Soluble proteome of Mia40-overexpressing versus wild-type baker's yeast expressing Q97-GFP

Saccharomyces cerevisiae wild-type cells and a strain overexpressing the mitochondrial import factor Mia40 from a GAL promoter both expressed aggregation-prone Q97-GFP, a polyglutamine fragment derived from human huntingtin, for 4.5 h after galactose induction. The NP-40-soluble fraction, cleared of aggregates by filtration, was compared. Mia40 drives the oxidative import of cysteine-rich proteins into the mitochondrial intermembrane space.

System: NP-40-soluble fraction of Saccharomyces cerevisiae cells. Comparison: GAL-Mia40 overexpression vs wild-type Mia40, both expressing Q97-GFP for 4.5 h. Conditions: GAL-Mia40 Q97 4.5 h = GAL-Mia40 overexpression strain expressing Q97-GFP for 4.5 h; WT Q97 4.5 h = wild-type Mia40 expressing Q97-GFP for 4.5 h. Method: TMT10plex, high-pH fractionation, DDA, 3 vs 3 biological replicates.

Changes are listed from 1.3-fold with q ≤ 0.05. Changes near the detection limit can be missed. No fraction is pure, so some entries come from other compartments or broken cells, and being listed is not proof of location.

Of 3526 proteins tested, 1 was higher and none lower in “GAL-Mia40 Q97 4.5 h” than in “WT Q97 4.5 h”.

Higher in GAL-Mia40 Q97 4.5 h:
MIA40 (Mitochondrial intermembrane space import and assembly protein 40): 6.4x, 3/3 agree, q=0.02.

Mia40 itself is raised about six-fold, consistent with its overexpression. Mitochondrial proteins as a group show no net shift.